**D-Lysine**

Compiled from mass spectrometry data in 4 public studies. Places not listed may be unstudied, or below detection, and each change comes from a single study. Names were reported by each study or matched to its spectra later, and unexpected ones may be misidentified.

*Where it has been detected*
urine (Homo sapiens)  1 study
blood serum (Mus musculus)  1 study
cerebral cortex (Rattus norvegicus)  1 study
cultured cells (Trypanosoma brucei brucei)  1 study

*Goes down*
cultured bloodstream-form Trypanosoma brucei brucei strain 427 cells; MIPS15 (1 µM, 5 h) vs DMSO: 2.4× (n=4)